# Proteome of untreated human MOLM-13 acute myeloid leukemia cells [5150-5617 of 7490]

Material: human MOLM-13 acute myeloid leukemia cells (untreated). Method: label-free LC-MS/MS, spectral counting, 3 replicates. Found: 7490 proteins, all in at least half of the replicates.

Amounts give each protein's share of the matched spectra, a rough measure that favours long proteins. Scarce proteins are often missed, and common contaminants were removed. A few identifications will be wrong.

| gene | accession | amount (ppm) | seen in |
| --- | --- | --- | --- |
| LSM14B | Q9BX40 | 21 | 3/3 |
| PKD1L1 | Q8TDX9 | 21 | 3/3 |
| DNAJA4 | Q8WW22 | 21 | 3/3 |
| RCN1 | Q15293 | 21 | 3/3 |
| MLH3 | Q9UHC1 | 21 | 3/3 |
| PSMB9 | P28065 | 21 | 3/3 |
| PDE11A | Q9HCR9 | 21 | 3/3 |
| YEATS4 | O95619 | 21 | 3/3 |
| TECPR1 | Q7Z6L1 | 21 | 3/3 |
| KCNB2 | Q92953 | 21 | 3/3 |
| PHKB | Q93100 | 21 | 3/3 |
| TOMM6 | Q96B49 | 21 | 2/3 |
| CD180 | Q99467 | 21 | 2/3 |
| ZNF195 | O14628 | 21 | 2/3 |
| SLC2A14 | Q8TDB8 | 21 | 2/3 |
| ALPK2 | Q86TB3 | 21 | 2/3 |
| TTC12 | Q9H892 | 21 | 2/3 |
| STX5 | Q13190 | 21 | 2/3 |
| TRIM21 | P19474 | 21 | 2/3 |
| MRM2 | Q9UI43 | 21 | 2/3 |
| TANC2 | Q9HCD6 | 21 | 2/3 |
| CFAP70 | Q5T0N1 | 21 | 2/3 |
| UBXN6 | Q9BZV1 | 21 | 2/3 |
| PLXNC1 | O60486 | 19 | 2/3 |
| RBP3 | P10745 | 19 | 2/3 |
| CCNB3 | Q8WWL7 | 19 | 2/3 |
| SORBS3 | O60504 | 19 | 2/3 |
| LRRC75A | Q8NAA5 | 19 | 2/3 |
| UBQLN3 | Q9H347 | 19 | 2/3 |
| MAGIX | Q9H6Y5 | 19 | 2/3 |
| RGS9 | O75916 | 19 | 2/3 |
| PTPRN2 | Q92932 | 19 | 2/3 |
| PLCL2 | Q9UPR0 | 19 | 2/3 |
| CTBS | Q01459 | 19 | 2/3 |
| ZNF423 | Q2M1K9 | 19 | 2/3 |
| TSHR | P16473 | 19 | 2/3 |
| AMOTL2 | Q9Y2J4 | 19 | 2/3 |
| NSMCE3 | Q96MG7 | 19 | 2/3 |
| DDX60 | Q8IY21 | 19 | 2/3 |
| GP2 | P55259 | 19 | 2/3 |
| PLCH1 | Q4KWH8 | 19 | 2/3 |
| HPS6 | Q86YV9 | 19 | 2/3 |
| NP_001186903.1 | NP_001186903.1 | 19 | 2/3 |
| DBX2 | Q6ZNG2 | 19 | 2/3 |
| PRPF39 | Q86UA1 | 19 | 2/3 |
| CFAP251 | Q8TBY9 | 19 | 2/3 |
| ARHGAP19 | Q14CB8 | 19 | 2/3 |
| NFATC2 | Q13469 | 19 | 2/3 |
| DENND1A | Q8TEH3 | 19 | 2/3 |
| SRGAP1 | Q7Z6B7 | 19 | 2/3 |
| PCSK1 | P29120 | 19 | 2/3 |
| RALGAPA2 | Q2PPJ7 | 19 | 2/3 |
| SCAI | Q8N9R8 | 19 | 2/3 |
| MDFIC | Q9P1T7 | 19 | 2/3 |
| NFATC1 | O95644 | 19 | 2/3 |
| TIPARP | Q7Z3E1 | 19 | 2/3 |
| INTS6L | Q5JSJ4 | 19 | 3/3 |
| CDH23 | Q9H251 | 19 | 3/3 |
| RICTOR | Q6R327 | 19 | 3/3 |
| GRHL2 | Q6ISB3 | 19 | 3/3 |
| ITSN1 | Q15811 | 19 | 3/3 |
| IPPK | Q9H8X2 | 19 | 3/3 |
| F11R | Q9Y624 | 19 | 3/3 |
| WDR17 | Q8IZU2 | 19 | 3/3 |
| PCED1A | Q9H1Q7 | 19 | 3/3 |
| VCAN | P13611 | 19 | 3/3 |
| CAMTA1 | Q9Y6Y1 | 19 | 3/3 |
| BPI | P17213 | 19 | 3/3 |
| CCNB2 | O95067 | 19 | 3/3 |
| FAM200B | P0CF97 | 19 | 3/3 |
| ALKBH2 | Q6NS38 | 19 | 3/3 |
| MT-ATP8 | P03928 | 19 | 3/3 |
| SLC5A7 | Q9GZV3 | 19 | 3/3 |
| USP28 | Q96RU2 | 19 | 3/3 |
| GRK4 | P32298 | 19 | 3/3 |
| KDM4C | Q9H3R0 | 19 | 3/3 |
| GRIN1 | Q05586 | 19 | 3/3 |
| SIPA1L2 | Q9P2F8 | 19 | 3/3 |
| NP_001116151.1 | NP_001116151.1 | 19 | 3/3 |
| LSM12 | Q3MHD2 | 19 | 3/3 |
| KANK1 | Q14678 | 19 | 3/3 |
| MRPL53 | Q96EL3 | 19 | 3/3 |
| ESPL1 | Q14674 | 19 | 3/3 |
| HOXA10 | P31260 | 19 | 3/3 |
| MED12L | Q86YW9 | 19 | 3/3 |
| S1PR3 | Q99500 | 19 | 3/3 |
| STOX2 | Q9P2F5 | 19 | 3/3 |
| ATP13A3 | Q9H7F0 | 19 | 3/3 |
| BLVRA | P53004 | 19 | 3/3 |
| SLF1 | Q9BQI6 | 19 | 3/3 |
| G2E3 | Q7L622 | 19 | 3/3 |
| BBS10 | Q8TAM1 | 19 | 3/3 |
| FBXO38 | Q6PIJ6 | 19 | 3/3 |
| KAT5 | Q92993 | 19 | 3/3 |
| CALD1 | Q05682 | 19 | 3/3 |
| GRM3 | Q14832 | 19 | 3/3 |
| LRRC45 | Q96CN5 | 19 | 3/3 |
| SIK1 | P57059 | 19 | 3/3 |
| VIT | Q6UXI7 | 19 | 3/3 |
| TSEN54 | Q7Z6J9 | 19 | 3/3 |
| RLF | Q13129 | 19 | 3/3 |
| RIPK3 | Q9Y572 | 19 | 3/3 |
| XP_003118566.1 | XP_003118566.1 | 19 | 3/3 |
| FMN1 | Q68DA7 | 19 | 3/3 |
| LRRC14 | Q15048 | 19 | 3/3 |
| RAB23 | Q9ULC3 | 19 | 3/3 |
| NBPF7P | P0C2Y1 | 19 | 3/3 |
| SHPRH | Q149N8 | 19 | 3/3 |
| FBXO3 | Q9UK99 | 19 | 3/3 |
| SFSWAP | Q12872 | 19 | 3/3 |
| LYRM4 | Q9HD34 | 19 | 3/3 |
| ARHGAP20 | Q9P2F6 | 19 | 3/3 |
| PIAS2 | O75928 | 19 | 3/3 |
| RAD54B | Q9Y620 | 19 | 3/3 |
| FIG4 | Q92562 | 19 | 3/3 |
| LRRD1 | A4D1F6 | 19 | 3/3 |
| SPECC1L | Q69YQ0 | 19 | 3/3 |
| MYH2 | Q9UKX2 | 19 | 3/3 |
| SESTD1 | Q86VW0 | 19 | 3/3 |
| CCDC50 | Q8IVM0 | 19 | 3/3 |
| NP_940880.3 | NP_940880.3 | 19 | 3/3 |
| ATP6V1C2 | Q8NEY4 | 19 | 3/3 |
| SLC28A3 | Q9HAS3 | 19 | 3/3 |
| UBL7 | Q96S82 | 19 | 3/3 |
| ARL11 | Q969Q4 | 19 | 3/3 |
| RASEF | Q8IZ41 | 19 | 3/3 |
| CBR4 | Q8N4T8 | 19 | 3/3 |
| LNX1 | Q8TBB1 | 19 | 3/3 |
| RIOK3 | O14730 | 19 | 3/3 |
| PCDHA11 | Q9Y5I1 | 19 | 3/3 |
| ABHD17B | Q5VST6 | 19 | 3/3 |
| CTU1 | Q7Z7A3 | 19 | 3/3 |
| HELZ2 | Q9BYK8 | 19 | 3/3 |
| POLR3F | Q9H1D9 | 19 | 3/3 |
| PIK3C2G | O75747 | 19 | 3/3 |
| PDCL2 | Q8N4E4 | 19 | 3/3 |
| MICB | Q29980 | 19 | 3/3 |
| KLHDC8B | Q8IXV7 | 19 | 3/3 |
| COL11A1 | P12107 | 19 | 3/3 |
| WWP1 | Q9H0M0 | 19 | 3/3 |
| KBTBD7 | Q8WVZ9 | 19 | 3/3 |
| CALB1 | P05937 | 19 | 3/3 |
| CFAP47 | Q6ZTR5 | 19 | 3/3 |
| AKAP4 | Q5JQC9 | 19 | 3/3 |
| GNLY | P22749 | 19 | 2/3 |
| NR3C2 | P08235 | 19 | 2/3 |
| NKAPL | Q5M9Q1 | 19 | 2/3 |
| GRIA1 | P42261 | 19 | 2/3 |
| NP_056467.2 | NP_056467.2 | 19 | 2/3 |
| ZNF445 | P59923 | 19 | 2/3 |
| PRTG | Q2VWP7 | 19 | 2/3 |
| FBXL17 | Q9UF56 | 19 | 2/3 |
| IL12RB2 | Q99665 | 19 | 2/3 |
| GLI2 | P10070 | 19 | 2/3 |
| RIPOR2 | Q9Y4F9 | 19 | 2/3 |
| RAD51 | Q06609 | 19 | 2/3 |
| ACVR2B/ACVR2A | Q13705 | 19 | 2/3 |
| PHF8 | Q9UPP1 | 19 | 3/3 |
| GZF1 | Q9H116 | 19 | 3/3 |
| TEX11 | Q8IYF3 | 19 | 3/3 |
| SLC25A36 | Q96CQ1 | 19 | 3/3 |
| KDM7A | Q6ZMT4 | 19 | 3/3 |
| FBP2 | O00757 | 19 | 3/3 |
| KAT2B | Q92831 | 19 | 3/3 |
| TMC5 | Q6UXY8 | 19 | 3/3 |
| ORC1 | Q13415 | 19 | 3/3 |
| MYO9A | B2RTY4 | 19 | 3/3 |
| PCNX2 | A6NKB5 | 19 | 3/3 |
| GOLT1B | Q9Y3E0 | 19 | 3/3 |
| CCDC141 | Q6ZP82 | 19 | 3/3 |
| ATP11B | Q9Y2G3 | 19 | 3/3 |
| EGF | P01133 | 19 | 3/3 |
| RNF13 | O43567 | 19 | 3/3 |
| DLG5 | Q8TDM6 | 19 | 3/3 |
| PTPRM | P28827 | 19 | 3/3 |
| PLK1 | P53350 | 19 | 3/3 |
| RASSF2 | P50749 | 19 | 3/3 |
| CACNA1S | Q13698 | 19 | 3/3 |
| FBXO5 | Q9UKT4 | 19 | 3/3 |
| PTGER4 | P35408 | 19 | 3/3 |
| AVL9 | Q8NBF6 | 19 | 3/3 |
| COL27A1 | Q8IZC6 | 19 | 3/3 |
| CALHM2 | Q9HA72 | 19 | 3/3 |
| EYS | Q5T1H1 | 19 | 3/3 |
| ULK1 | O75385 | 19 | 3/3 |
| ATG13 | O75143 | 19 | 3/3 |
| ITPK1 | Q13572 | 19 | 3/3 |
| BIRC5 | O15392 | 19 | 3/3 |
| MIB1 | Q86YT6 | 19 | 3/3 |
| RBKS | Q9H477 | 19 | 3/3 |
| DAB2 | P98082 | 19 | 3/3 |
| ZNF330 | Q9Y3S2 | 19 | 3/3 |
| IL18 | Q14116 | 19 | 3/3 |
| EMC10 | Q5UCC4 | 19 | 3/3 |
| DPH6 | Q7L8W6 | 19 | 3/3 |
| RFK | Q969G6 | 19 | 3/3 |
| SLC7A1 | P30825 | 19 | 3/3 |
| FAM135B | Q49AJ0 | 19 | 3/3 |
| ANKRD30A | Q9BXX3 | 19 | 3/3 |
| TIGD6 | Q17RP2 | 19 | 3/3 |
| METTL2B | Q6P1Q9 | 19 | 3/3 |
| GDAP2 | Q9NXN4 | 19 | 3/3 |
| NR2C2 | P49116 | 19 | 3/3 |
| TADA3 | O75528 | 19 | 3/3 |
| CEP131 | Q9UPN4 | 19 | 3/3 |
| CETN3 | O15182 | 19 | 3/3 |
| DHRS4 | Q9BTZ2 | 19 | 3/3 |
| TBX21 | Q9UL17 | 19 | 3/3 |
| FYCO1 | Q9BQS8 | 19 | 3/3 |
| NEMF | O60524 | 19 | 3/3 |
| ZNF428 | Q96B54 | 19 | 3/3 |
| SLC39A10 | Q9ULF5 | 19 | 3/3 |
| KDM6A | O15550 | 19 | 3/3 |
| BMP15 | O95972 | 19 | 3/3 |
| CLIP3 | Q96DZ5 | 19 | 3/3 |
| GLI1 | P08151 | 19 | 3/3 |
| MPDZ | O75970 | 19 | 3/3 |
| C11orf96 | Q7Z7L8 | 19 | 3/3 |
| SEPTIN12 | Q8IYM1 | 19 | 3/3 |
| ABLIM1 | O14639 | 19 | 3/3 |
| MAGI1 | Q96QZ7 | 19 | 3/3 |
| KCNN4 | O15554 | 19 | 3/3 |
| ZSCAN18 | Q8TBC5 | 19 | 3/3 |
| PAK6 | Q9NQU5 | 19 | 3/3 |
| TIAM2 | Q8IVF5 | 19 | 3/3 |
| PDZD4 | Q76G19 | 19 | 3/3 |
| ARHGEF33 | A8MVX0 | 19 | 3/3 |
| SHC4 | Q6S5L8 | 19 | 3/3 |
| COX19 | Q49B96 | 19 | 3/3 |
| FRMPD2 | Q68DX3 | 19 | 3/3 |
| TIMM17A | Q99595 | 19 | 3/3 |
| WDR89 | Q96FK6 | 19 | 3/3 |
| SORT1 | Q99523 | 19 | 3/3 |
| ELF2 | Q15723 | 19 | 3/3 |
| TOX | O94900 | 19 | 3/3 |
| BCAS3 | Q9H6U6 | 19 | 3/3 |
| SRD5A3 | Q9H8P0 | 19 | 3/3 |
| SHROOM3 | Q8TF72 | 19 | 3/3 |
| ZSWIM3 | Q96MP5 | 19 | 3/3 |
| KIAA1614 | Q5VZ46 | 19 | 3/3 |
| GPSM1 | Q86YR5 | 19 | 3/3 |
| TSNAXIP1 | Q2TAA8 | 19 | 3/3 |
| IFT88 | Q13099 | 19 | 3/3 |
| ERICH6B | Q5W0A0 | 19 | 3/3 |
| MYLK2 | Q9H1R3 | 19 | 3/3 |
| SHOC1 | Q5VXU9 | 19 | 3/3 |
| IFT27 | Q9BW83 | 19 | 3/3 |
| PRKD2 | Q9BZL6 | 19 | 3/3 |
| XP_001129774.4 | XP_001129774.4 | 19 | 3/3 |
| FAM111B | Q6SJ93 | 19 | 3/3 |
| CDCA8 | Q53HL2 | 19 | 3/3 |
| ST6GAL2 | Q96JF0 | 19 | 3/3 |
| PLIN2 | Q99541 | 19 | 3/3 |
| MYOCD | Q8IZQ8 | 19 | 3/3 |
| HOXB3 | P14651 | 19 | 3/3 |
| ADD2 | P35612 | 19 | 3/3 |
| COMMD4 | Q9H0A8 | 19 | 3/3 |
| CDCA7 | Q9BWT1 | 19 | 3/3 |
| ICAM5 | Q9UMF0 | 19 | 3/3 |
| REPIN1 | Q9BWE0 | 19 | 3/3 |
| ZNFX1 | Q9P2E3 | 19 | 3/3 |
| TUBGCP4 | Q9UGJ1 | 19 | 3/3 |
| NSMCE4A | Q9NXX6 | 19 | 3/3 |
| GALNT7 | Q86SF2 | 19 | 3/3 |
| FAM110B | Q8TC76 | 19 | 3/3 |
| ANKRD12 | Q6UB98 | 19 | 3/3 |
| CSNK1D/CSNK1E | P48730 | 19 | 2/3 |
| ACTR10 | Q9NZ32 | 19 | 2/3 |
| TMEM231 | Q9H6L2 | 19 | 2/3 |
| TTC28 | Q96AY4 | 19 | 2/3 |
| SH3PXD2B | A1X283 | 19 | 2/3 |
| DOLK | Q9UPQ8 | 19 | 2/3 |
| PNKD | Q8N490 | 19 | 2/3 |
| ZNF646 | O15015 | 19 | 2/3 |
| SLCO5A1 | Q9H2Y9 | 19 | 2/3 |
| SLC47A1 | Q96FL8 | 19 | 2/3 |
| SLC7A14 | Q8TBB6 | 19 | 2/3 |
| RCOR2 | Q8IZ40 | 19 | 2/3 |
| BLTP3A | Q6BDS2 | 19 | 2/3 |
| ANO6 | Q4KMQ2 | 19 | 2/3 |
| AGBL3 | Q8NEM8 | 19 | 2/3 |
| DAPK1 | P53355 | 19 | 2/3 |
| SHANK1 | Q9Y566 | 19 | 2/3 |
| CYBA | P13498 | 19 | 2/3 |
| NP_001138498.1 | NP_001138498.1 | 19 | 2/3 |
| MCC | P23508 | 19 | 2/3 |
| HPS5 | Q9UPZ3 | 19 | 3/3 |
| MALT1 | Q9UDY8 | 19 | 3/3 |
| CHUK | O15111 | 19 | 3/3 |
| IBTK | Q9P2D0 | 19 | 3/3 |
| ADAMTS1 | Q9UHI8 | 19 | 3/3 |
| SLC4A3 | P48751 | 19 | 3/3 |
| GTF2H3 | Q13889 | 19 | 3/3 |
| RBSN | Q9H1K0 | 19 | 3/3 |
| BDH2 | Q9BUT1 | 19 | 3/3 |
| SNTB2 | Q13425 | 19 | 3/3 |
| AIDA | Q96BJ3 | 19 | 3/3 |
| POP7 | O75817 | 19 | 3/3 |
| BMP8B | P34820 | 19 | 3/3 |
| SH3TC1 | Q8TE82 | 19 | 3/3 |
| JARID2 | Q92833 | 19 | 3/3 |
| WAC | Q9BTA9 | 19 | 3/3 |
| DENND2B | P78524 | 19 | 3/3 |
| ABI3BP | Q7Z7G0 | 19 | 3/3 |
| NES | P48681 | 19 | 3/3 |
| FAM184B | Q9ULE4 | 19 | 3/3 |
| AXIN1 | O15169 | 19 | 3/3 |
| BAZ2B | Q9UIF8 | 19 | 3/3 |
| RRP36 | Q96EU6 | 19 | 3/3 |
| COQ8B | Q96D53 | 19 | 3/3 |
| SETD7 | Q8WTS6 | 19 | 3/3 |
| ZC3H12D | A2A288 | 19 | 3/3 |
| COL4A3 | Q01955 | 19 | 3/3 |
| PRKRA | O75569 | 19 | 3/3 |
| GGNBP2 | Q9H3C7 | 19 | 3/3 |
| THNSL1 | Q8IYQ7 | 19 | 3/3 |
| RMI1 | Q9H9A7 | 19 | 3/3 |
| ALPK1 | Q96QP1 | 19 | 3/3 |
| DGKI | O75912 | 19 | 3/3 |
| ZNF300 | Q96RE9 | 19 | 3/3 |
| AFAP1L2 | Q8N4X5 | 19 | 3/3 |
| ADCY9 | O60503 | 19 | 3/3 |
| CASP10 | Q92851 | 19 | 3/3 |
| FBXO28 | Q9NVF7 | 19 | 3/3 |
| SCN3A | Q9NY46 | 19 | 3/3 |
| VARS2 | Q5ST30 | 19 | 3/3 |
| ARHGEF3 | Q9NR81 | 19 | 3/3 |
| SCG3 | Q8WXD2 | 19 | 3/3 |
| MED22 | Q15528 | 19 | 3/3 |
| ZNF618 | Q5T7W0 | 19 | 3/3 |
| ABCA6 | Q8N139 | 19 | 3/3 |
| FANCA | O15360 | 19 | 3/3 |
| ARMC10 | Q8N2F6 | 19 | 3/3 |
| CEP192 | Q8TEP8 | 19 | 3/3 |
| FKBP7 | Q9Y680 | 19 | 3/3 |
| THBD | P07204 | 19 | 3/3 |
| YES1 | P07947 | 19 | 3/3 |
| GPR150 | Q8NGU9 | 19 | 3/3 |
| OSBPL7 | Q9BZF2 | 19 | 3/3 |
| CARD6 | Q9BX69 | 19 | 3/3 |
| TRPM1 | Q7Z4N2 | 19 | 3/3 |
| YIF1B | Q5BJH7 | 19 | 3/3 |
| ZNF451 | Q9Y4E5 | 19 | 3/3 |
| CCNL2 | Q96S94 | 19 | 3/3 |
| MECR | Q9BV79 | 19 | 3/3 |
| SIMC1 | Q8NDZ2 | 19 | 3/3 |
| GREB1L | Q9C091 | 19 | 3/3 |
| PITPNA | Q00169 | 19 | 3/3 |
| TP53BP2 | Q13625 | 19 | 3/3 |
| RIC3 | Q7Z5B4 | 19 | 3/3 |
| FYB1 | O15117 | 19 | 3/3 |
| FLT4 | P35916 | 19 | 3/3 |
| DENND5A | Q6IQ26 | 19 | 3/3 |
| ZFHX4 | Q86UP3 | 19 | 3/3 |
| NSUN6 | Q8TEA1 | 19 | 3/3 |
| CLMN | Q96JQ2 | 19 | 3/3 |
| PEX6 | Q13608 | 19 | 2/3 |
| NLRP5 | P59047 | 19 | 2/3 |
| REV3L | O60673 | 19 | 2/3 |
| RWDD4 | Q6NW29 | 19 | 2/3 |
| CASZ1 | Q86V15 | 19 | 2/3 |
| FSCN2 | O14926 | 19 | 2/3 |
| ZNF219 | Q9P2Y4 | 19 | 2/3 |
| SLC22A13 | Q9Y226 | 19 | 2/3 |
| CDC42EP3 | Q9UKI2 | 19 | 2/3 |
| NRM | Q8IXM6 | 19 | 2/3 |
| TNIP1 | Q15025 | 19 | 2/3 |
| CNOT10 | Q9H9A5 | 19 | 2/3 |
| SFMBT1 | Q9UHJ3 | 19 | 2/3 |
| RNPC3 | Q96LT9 | 19 | 2/3 |
| KIF26A | Q9ULI4 | 19 | 2/3 |
| DESI1 | Q6ICB0 | 19 | 2/3 |
| FBXO34 | Q9NWN3 | 19 | 2/3 |
| ANAPC4 | Q9UJX5 | 19 | 2/3 |
| PKD1 | P98161 | 19 | 2/3 |
| MAGEC3 | Q8TD91 | 19 | 2/3 |
| HMG20A | Q9NP66 | 19 | 2/3 |
| TMEM154 | Q6P9G4 | 19 | 2/3 |
| PRKACA | P17612 | 19 | 2/3 |
| TMCC1 | O94876 | 19 | 2/3 |
| FYTTD1 | Q96QD9 | 19 | 2/3 |
| FAM20C | Q8IXL6 | 19 | 2/3 |
| SECISBP2L | Q93073 | 19 | 2/3 |
| ODAD3 | A5D8V7 | 19 | 2/3 |
| IRS2 | Q9Y4H2 | 19 | 2/3 |
| IRS1 | P35568 | 19 | 2/3 |
| STRN4 | Q9NRL3 | 19 | 2/3 |
| ZNF408 | Q9H9D4 | 19 | 2/3 |
| NLRP13 | Q86W25 | 19 | 2/3 |
| MYO3A | Q8NEV4 | 19 | 2/3 |
| FAM83A | Q86UY5 | 19 | 2/3 |
| LRRC70 | Q7Z2Q7 | 19 | 3/3 |
| MICALL1 | Q8N3F8 | 19 | 3/3 |
| DPYD | Q12882 | 19 | 3/3 |
| RAB32 | Q13637 | 19 | 3/3 |
| DECR2 | Q9NUI1 | 19 | 3/3 |
| UNC13B | O14795 | 19 | 3/3 |
| SMPD3 | Q9NY59 | 19 | 3/3 |
| NME9 | Q86XW9 | 19 | 3/3 |
| STX6 | O43752 | 19 | 3/3 |
| TMEM223 | A0PJW6 | 19 | 3/3 |
| CYTH1 | Q15438 | 19 | 3/3 |
| NP_001094889.1 | NP_001094889.1 | 19 | 3/3 |
| OR4A47 | Q6IF82 | 19 | 3/3 |
| TUBGCP6 | Q96RT7 | 19 | 3/3 |
| ARR3 | P36575 | 19 | 3/3 |
| ITGA11 | Q9UKX5 | 19 | 3/3 |
| NP_653317.2 | NP_653317.2 | 19 | 3/3 |
| SRBD1 | Q8N5C6 | 19 | 3/3 |
| ACP2 | P11117 | 19 | 3/3 |
| AVPR1A | P37288 | 19 | 3/3 |
| POLB | P06746 | 19 | 3/3 |
| SVOP | Q8N4V2 | 19 | 3/3 |
| PRKAB2 | O43741 | 19 | 3/3 |
| DOK3 | Q7L591 | 19 | 3/3 |
| DSG2 | Q14126 | 19 | 3/3 |
| ARB2A | Q8WUF8 | 19 | 3/3 |
| TJAP1 | Q5JTD0 | 19 | 3/3 |
| SPTB | P11277 | 19 | 3/3 |
| TRAPPC1 | Q9Y5R8 | 19 | 3/3 |
| ANKEF1 | Q9NU02 | 19 | 3/3 |
| PLXNB3 | Q9ULL4 | 19 | 3/3 |
| PPP2R5A | Q15172 | 19 | 3/3 |
| TXNDC15 | Q96J42 | 19 | 3/3 |
| MIPOL1 | Q8TD10 | 19 | 3/3 |
| ARPP19 | P56211 | 19 | 3/3 |
| POLR2J | P52435 | 19 | 2/3 |
| CPXM1 | Q96SM3 | 19 | 2/3 |
| ZNF407 | Q9C0G0 | 19 | 2/3 |
| IFRD2 | Q12894 | 19 | 2/3 |
| COL4A4 | P53420 | 19 | 2/3 |
| SLMAP | Q14BN4 | 19 | 2/3 |
| ZNF839 | A8K0R7 | 19 | 2/3 |
| TLR1 | Q15399 | 19 | 2/3 |
| XP_003846477.1 | XP_003846477.1 | 19 | 2/3 |
| TBP | P20226 | 19 | 2/3 |
| SYNC | Q9H7C4 | 19 | 2/3 |
| SKIL | P12757 | 19 | 2/3 |
| KIF3B | O15066 | 19 | 2/3 |
| YRDC | Q86U90 | 19 | 2/3 |
| CRYBG2 | Q8N1P7 | 19 | 2/3 |
| LINGO3 | P0C6S8 | 19 | 2/3 |
| MED18 | Q9BUE0 | 19 | 2/3 |
| ARSK | Q6UWY0 | 19 | 2/3 |
| ARMC2 | Q8NEN0 | 19 | 2/3 |
| RBM33 | Q96EV2 | 19 | 2/3 |
| KLC4 | Q9NSK0 | 19 | 2/3 |
| VPS9D1 | Q9Y2B5 | 19 | 2/3 |
| SYNGAP1 | Q96PV0 | 19 | 2/3 |
| CEP135 | Q66GS9 | 19 | 2/3 |
| MON1B | Q7L1V2 | 19 | 2/3 |
| KLHL7 | Q8IXQ5 | 19 | 2/3 |
| NLRC5 | Q86WI3 | 19 | 2/3 |
| FAM83C | Q9BQN1 | 19 | 2/3 |
| THNSL2 | Q86YJ6 | 19 | 2/3 |
| TAF1 | P21675 | 19 | 2/3 |
| KCNT1 | Q5JUK3 | 19 | 2/3 |
| PRKD1 | Q15139 | 18 | 2/3 |
| C19orf47 | Q8N9M1 | 18 | 2/3 |
| ATP5MJ | P56378 | 18 | 2/3 |
| PRX | Q9BXM0 | 18 | 2/3 |
| CGN | Q9P2M7 | 16 | 2/3 |
| HIC1 | Q14526 | 16 | 2/3 |
| XP_001132754.4 | XP_001132754.4 | 16 | 2/3 |
| DNA2 | P51530 | 16 | 2/3 |
| SSH3 | Q8TE77 | 16 | 2/3 |
| TRIM65 | Q6PJ69 | 16 | 2/3 |
| NP_065106.2 | NP_065106.2 | 16 | 2/3 |